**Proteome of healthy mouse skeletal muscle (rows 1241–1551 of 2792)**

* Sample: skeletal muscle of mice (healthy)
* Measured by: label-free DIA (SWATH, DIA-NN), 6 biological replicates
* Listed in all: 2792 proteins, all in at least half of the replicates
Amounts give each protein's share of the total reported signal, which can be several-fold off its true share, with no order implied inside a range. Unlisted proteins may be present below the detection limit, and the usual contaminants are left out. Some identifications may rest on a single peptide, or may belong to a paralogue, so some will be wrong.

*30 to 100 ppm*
symbol,protein
Aarsd1,Alanyl-tRNA editing protein Aarsd1
Abcf1,ATP-binding cassette sub-family F member 1
Abcf2,ATP-binding cassette sub-family F member 2
Abcf3,ATP-binding cassette sub-family F member 3
Acaca,Acetyl-CoA carboxylase 1
Acly,ATP-citrate synthase
Acot9,"Acyl-coenzyme A thioesterase 9, mitochondrial"
Actr3,Actin-related protein 3
Acyp1,Acylphosphatase-1
Adrm1,Proteasomal ubiquitin receptor ADRM1
Ago2,Protein argonaute-2
Ahsa1,Activator of 90 kDa heat shock protein ATPase homolog 1
Akr1a1,Aldo-keto reductase family 1 member A1
Aldh9a1,4-trimethylaminobutyraldehyde dehydrogenase
Alkbh3,Alpha-ketoglutarate-dependent dioxygenase alkB homolog 3
Anp32b,Acidic leucine-rich nuclear phosphoprotein 32 family member B
Anpep,Aminopeptidase N
Anxa1,Annexin A1
Ap1b1,AP-1 complex subunit beta-1
Appl1,DCC-interacting protein 13-alpha
Arfgap2,ADP-ribosylation factor GTPase-activating protein 2
Arih1,E3 ubiquitin-protein ligase ARIH1
Armt1,Damage-control phosphatase ARMT1
Arpc2,Actin-related protein 2/3 complex subunit 2
Arpc3,Actin-related protein 2/3 complex subunit 3
Arpc5l,Actin-related protein 2/3 complex subunit 5-like protein
Asl,Argininosuccinate lyase
Aspscr1,Tether containing UBX domain for GLUT4
Atad3a,ATPase family AAA domain-containing protein 3A
Blvrb,Flavin reductase (NADPH)
Bphl,Serine hydrolase BPHL
Bpnt1,"3'(2'),5'-bisphosphate nucleotidase 1"
Bzw1,eIF5-mimic protein 2
C2cd2,C2 domain-containing protein 2
Camk2b,Calcium/calmodulin-dependent protein kinase type II subunit beta
Cand1,Cullin-associated NEDD8-dissociated protein 1
Carm1,Histone-arginine methyltransferase CARM1
Cast,Calpastatin
Ccdc47,PAT complex subunit CCDC47
Cd163,Scavenger receptor cysteine-rich type 1 protein M130
Cdc37,Hsp90 co-chaperone Cdc37
Cdnf,Cerebral dopamine neurotrophic factor
Cenpv,Centromere protein V
Chmp1b2,Charged multivesicular body protein 1B2
Chmp2a,Charged multivesicular body protein 2a
Chmp4b,Charged multivesicular body protein 4b
Chordc1,Cysteine and histidine-rich domain-containing protein 1
Cisd2,CDGSH iron-sulfur domain-containing protein 2
Clic5,Chloride intracellular channel protein 5
Clpp,"ATP-dependent Clp protease proteolytic subunit, mitochondrial"
Clta,Clathrin light chain A
Clu,Clusterin
Cmpk1,UMP-CMP kinase
Cnih4,Protein cornichon homolog 4
Cnpy2,Protein canopy homolog 2
Col12a1,Collagen alpha-1(XII) chain
Col14a1,Collagen alpha-1(XIV) chain
Col15a1,Collagen alpha-1(XV) chain
Copa,Coatomer subunit alpha
Cops3,COP9 signalosome complex subunit 3
Cops5,COP9 signalosome complex subunit 5
Cops7a,COP9 signalosome complex subunit 7a
Cp,Ceruloplasmin
Cpped1,Serine/threonine-protein phosphatase CPPED1
Cryz,Quinone oxidoreductase
Csde1,Cold shock domain-containing protein E1
Csnk2a1,Casein kinase II subunit alpha
Csnk2b,Casein kinase II subunit beta
Cstb,Cystatin-B
Ctbp2,C-terminal-binding protein 2
Cul1,Cullin-1
Cul2,Cullin-2
Cystm1,Cysteine-rich and transmembrane domain-containing protein 1
Dcaf8,DDB1- and CUL4-associated factor 8
Ddah1,"N(G),N(G)-dimethylarginine dimethylaminohydrolase 1"
Derl1,Derlin-1
Dhrs7,Dehydrogenase/reductase SDR family member 7
Diaph1,Protein diaphanous homolog 1
Dnajb1,DnaJ homolog subfamily B member 1
Dnajb4,DnaJ homolog subfamily B member 4
Dnajc19,Mitochondrial import inner membrane translocase subunit TIM14
Dnajc3,DnaJ homolog subfamily C member 3
Drg2,Developmentally-regulated GTP-binding protein 2
Dync1li2,Cytoplasmic dynein 1 light intermediate chain 2
Dynlt3,Dynein light chain Tctex-type 3
Eci2,Enoyl-CoA delta isomerase 2
Ecpas,Proteasome adapter and scaffold protein ECM29
Eea1,Early endosome antigen 1
Eif1,Eukaryotic translation initiation factor 1
Eif2s2,Eukaryotic translation initiation factor 2 subunit 2
Eif3d,Eukaryotic translation initiation factor 3 subunit D
Eif3e,Eukaryotic translation initiation factor 3 subunit E
Eif3f,Eukaryotic translation initiation factor 3 subunit F
Eif3h,Eukaryotic translation initiation factor 3 subunit H
Eif3i,Eukaryotic translation initiation factor 3 subunit I
Eif3k,Eukaryotic translation initiation factor 3 subunit K
Eif6,Eukaryotic translation initiation factor 6
Emc6,ER membrane protein complex subunit 6
Ensa,Alpha-endosulfine
Erap1,Endoplasmic reticulum aminopeptidase 1
Erlin2,Erlin-2
Etf1,Eukaryotic peptide chain release factor subunit 1
Exoc7,Exocyst complex component 7
F2,Prothrombin
Fabp1,"Fatty acid-binding protein, liver"
Fabp5,Fatty acid-binding protein 5
Farsa,Phenylalanine--tRNA ligase alpha subunit
Farsb,Phenylalanine--tRNA ligase beta subunit
Fdx1,"Adrenodoxin, mitochondrial"
Fn3k,Fructosamine-3-kinase
Ganab,Neutral alpha-glucosidase AB
Ghitm,Growth hormone-inducible transmembrane protein
Gna11,Guanine nucleotide-binding protein subunit alpha-11
Gpc1,Glypican-1
Grb2,Growth factor receptor-bound protein 2
Gspt1,Eukaryotic peptide chain release factor GTP-binding subunit ERF3A
Gsr,"Glutathione reductase, mitochondrial"
Gss,Glutathione synthetase
Gstk1,Glutathione S-transferase kappa 1
Gstz1,Maleylacetoacetate isomerase
Gtf2i,General transcription factor II-I
Hbs1l,HBS1-like protein
Hnrnpa1,Heterogeneous nuclear ribonucleoprotein A1
Hnrnpc,Heterogeneous nuclear ribonucleoproteins C1/C2
Hnrnpf,Heterogeneous nuclear ribonucleoprotein F
Hnrnph1,Heterogeneous nuclear ribonucleoprotein H
Hnrnpl,Heterogeneous nuclear ribonucleoprotein L
Hnrnpm,Heterogeneous nuclear ribonucleoprotein M
Hspb3,Heat shock protein beta-3
Huwe1,E3 ubiquitin-protein ligase HUWE1
Hyou1,Hypoxia up-regulated protein 1
Ighg2b,Immunoglobulin heavy constant gamma 2B
Ighg2c,Immunoglobulin heavy constant gamma 2C
Ighm,Immunoglobulin heavy constant mu
Igkc,Immunoglobulin kappa constant
Impdh2,Inosine-5'-monophosphate dehydrogenase 2
Ipo7,Importin-7
Isoc2a,Isochorismatase domain-containing protein 2A
Itpa,Inosine triphosphate pyrophosphatase
Kpna4,Importin subunit alpha-3
Kpna6,Importin subunit alpha-7
L2hgdh,"L-2-hydroxyglutarate dehydrogenase, mitochondrial"
Lactb2,Endoribonuclease LACTB2
Lamb1,Laminin subunit beta-1
Lamc1,Laminin subunit gamma-1
Lars1,"Leucine--tRNA ligase, cytoplasmic"
Lclat1,Lysocardiolipin acyltransferase 1
Lcmt1,Leucine carboxyl methyltransferase 1
Lgalsl,Galectin-related protein
Lmnb2,Lamin-B2
Lrpap1,Alpha-2-macroglobulin receptor-associated protein
Lsm2,U6 snRNA-associated Sm-like protein LSm2
Lypla2,Acyl-protein thioesterase 2
Man2a2,Alpha-mannosidase 2x
Map1lc3a,Microtubule-associated protein 1 light chain 3 alpha
Map2k2,Dual specificity mitogen-activated protein kinase kinase 2
Mapk9,Mitogen-activated protein kinase 9
Mbnl2,Muscleblind-like protein 2
Me3,"NADP-dependent malic enzyme, mitochondrial"
Memo1,Protein MEMO1
Metap2,Methionine aminopeptidase 2
Mrc1,Macrophage mannose receptor 1
Mrps22,Small ribosomal subunit protein mS22
Msra,Mitochondrial peptide methionine sulfoxide reductase
Naa10,N-alpha-acetyltransferase 10
Naa15,"N-alpha-acetyltransferase 15, NatA auxiliary subunit"
Nap1l1,Nucleosome assembly protein 1-like 1
Naxd,ATP-dependent (S)-NAD(P)H-hydrate dehydratase
Ndufab1,"Acyl carrier protein, mitochondrial"
Nedd4,E3 ubiquitin-protein ligase NEDD4
Nefl,Neurofilament light polypeptide
Nek7,Serine/threonine-protein kinase Nek7
Nek9,Serine/threonine-protein kinase Nek9
Nfix,Nuclear factor 1 X-type
Nfs1,Cysteine desulfurase
Nit1,Deaminated glutathione amidase
Nol3,Nucleolar protein 3
Nploc4,Nuclear protein localization protein 4 homolog
Npm1,Nucleophosmin
Nptn,Neuroplastin
Nrap,Nebulin-related-anchoring protein
Nsf,Vesicle-fusing ATPase
Nt5dc3,5'-nucleotidase domain-containing protein 3
Nudc,Nuclear migration protein nudC
Nudcd1,NudC domain-containing protein 1
Opa1,"Dynamin-like GTPase OPA1, mitochondrial"
Opa3,Optic atrophy 3 protein homolog
Orm1,Alpha-1-acid glycoprotein 1
Osbpl1a,Oxysterol-binding protein-related protein 1
Pa2g4,Proliferation-associated protein 2G4
Pacsin2,Protein kinase C and casein kinase substrate in neurons protein 2
Palld,Palladin
Pals2,Protein PALS2
Pcyt2,Ethanolamine-phosphate cytidylyltransferase
Pdap1,28 kDa heat- and acid-stable phosphoprotein
Pdcd5,Programmed cell death protein 5
Pdia4,Protein disulfide-isomerase A4
Pdxk,Pyridoxal kinase
Pgk2,Phosphoglycerate kinase 2
Pgrmc2,Membrane-associated progesterone receptor component 2
Pitrm1,"Presequence protease, mitochondrial"
Plin1,Perilipin-1
Pmpca,Mitochondrial-processing peptidase subunit alpha
Pmpcb,Mitochondrial-processing peptidase subunit beta
Pon1,Serum paraoxonase/arylesterase 1
Pon3,Serum paraoxonase/lactonase 3
Ppic,Peptidyl-prolyl cis-trans isomerase C
Ppp1ca,Serine/threonine-protein phosphatase PP1-alpha catalytic subunit
Ppp1r14c,Protein phosphatase 1 regulatory subunit 14C
Ppp2r5a,Serine/threonine-protein phosphatase 2A 56 kDa regulatory subunit alpha isoform
Ppp5c,Serine/threonine-protein phosphatase 5
Preb,Guanine nucleotide-exchange factor SEC12
Prkab2,5'-AMP-activated protein kinase subunit beta-2
Prkce,Protein kinase C epsilon type
Prmt1,Protein arginine N-methyltransferase 1
Prmt5,Protein arginine N-methyltransferase 5
Psmd9,26S proteasome non-ATPase regulatory subunit 9
Ptges2,Prostaglandin E synthase 2
Ptgr3,Prostaglandin reductase-3
Ptpa,Serine/threonine-protein phosphatase 2A activator
Rab5a,Ras-related protein Rab-5A
Rab6a,Ras-related protein Rab-6A
Ralb,Ras-related protein Ral-B
Rap1gds1,Rap1 GTPase-GDP dissociation stimulator 1
Rbx1,E3 ubiquitin-protein ligase RBX1
Rdh14,Retinol dehydrogenase 14
Rexo2,"Oligoribonuclease, mitochondrial"
Rhob,Rho-related GTP-binding protein RhoB
Rida,2-iminobutanoate/2-iminopropanoate deaminase
Rnpep,Aminopeptidase B
Rpl29,Large ribosomal subunit protein eL29
Rpl36a,Large ribosomal subunit protein eL42
Rpl37a,Large ribosomal subunit protein eL43
Rraga,Ras-related GTP-binding protein A
Rras2,Ras-related protein R-Ras2
RtcA,RNA 3'-terminal phosphate cyclase
Rtn3,Reticulon-3
RTRAF,"RNA transcription, translation and transport factor protein"
Rwdd1,RWD domain-containing protein 1
Samhd1,Deoxynucleoside triphosphate triphosphohydrolase SAMHD1
Septin2,Septin-2
Septin7,Septin-7
Set,Protein SET
Sf3b1,Splicing factor 3B subunit 1
Sf3b2,Splicing factor 3B subunit 2
Sgta,Small glutamine-rich tetratricopeptide repeat-containing protein alpha
Shmt1,"Serine hydroxymethyltransferase, cytosolic"
Sirt2,NAD-dependent protein deacetylase sirtuin-2
Slc2a4,"Solute carrier family 2, facilitated glucose transporter member 4"
Slc4a1,Band 3 anion transport protein
Snd1,Staphylococcal nuclease domain-containing protein 1
Snrpb/Snrpn,Small nuclear ribonucleoprotein-associated protein B
Snrpd3,Small nuclear ribonucleoprotein Sm D3
Spag9,C-Jun-amino-terminal kinase-interacting protein 4
Sptbn1,"Spectrin beta chain, non-erythrocytic 1"
Srp72,Signal recognition particle subunit SRP72
Srprb,Signal recognition particle receptor subunit beta
Srsf1,Serine/arginine-rich splicing factor 1
Srsf3,Serine/arginine-rich splicing factor 3
Srsf6,Serine/arginine-rich splicing factor 6
Ssbp1,"Single-stranded DNA-binding protein, mitochondrial"
Ssr4,Translocon-associated protein subunit delta
Stoml2,"Stomatin-like protein 2, mitochondrial"
Strn3,Striatin-3
Stt3a,Dolichyl-diphosphooligosaccharide--protein glycosyltransferase subunit STT3A
Stt3b,Dolichyl-diphosphooligosaccharide--protein glycosyltransferase subunit STT3B
Stxbp3,Syntaxin-binding protein 3
Suclg2,"Succinate--CoA ligase [GDP-forming] subunit beta, mitochondrial"
Sugt1,Protein SGT1 homolog
Sun2,SUN domain-containing protein 2
Svil,Supervillin
Taco1,Translational activator of cytochrome c oxidase 1
Tars3,"Threonine--tRNA ligase 2, cytoplasmic"
Thop1,Thimet oligopeptidase
Thrsp,Thyroid hormone-inducible hepatic protein
Timm50,Mitochondrial import inner membrane translocase subunit TIM50
Tln1,Talin-1
Tmco1,Calcium load-activated calcium channel
Tmed2,Transmembrane emp24 domain-containing protein 2
Tmed4,Transmembrane emp24 domain-containing protein 4
Tmem126a,Transmembrane protein 126A
Tmem161a,Transmembrane protein 161A
Tmem233,Transmembrane protein 233
Tmem43,Transmembrane protein 43
Tmx3,Protein disulfide-isomerase TMX3
Tnpo1,Transportin-1
Tnxb,Tenascin XB
Tomm40,Mitochondrial import receptor subunit TOM40 homolog
Tpd52l2,Tumor protein D54
Tpp2,Tripeptidyl-peptidase 2
Tpr,Nucleoprotein TPR
Trim54,Tripartite motif-containing protein 54
Tsfm,"Elongation factor Ts, mitochondrial"
Tspan8,Tetraspanin-8
Tubal3,Tubulin alpha chain-like 3
Uba3,NEDD8-activating enzyme E1 catalytic subunit
Ubac1,Ubiquitin-associated domain-containing protein 1
Ube2i,SUMO-conjugating enzyme UBC9
Ube2v1,Ubiquitin-conjugating enzyme E2 variant 1
Ube3a,Ubiquitin-protein ligase E3A
Ubr1,E3 ubiquitin-protein ligase UBR1
Ubxn1,UBX domain-containing protein 1
Ufd1,Ubiquitin recognition factor in ER-associated degradation protein 1
Uso1,General vesicular transport factor p115
Vamp5,Vesicle-associated membrane protein 5
Vbp1,Prefoldin subunit 3
Vmp1,Vacuole membrane protein 1
Vps25,Vacuolar protein-sorting-associated protein 25
Vps29,Vacuolar protein sorting-associated protein 29
Vwa8,von Willebrand factor A domain-containing protein 8
Xpo1,Exportin-1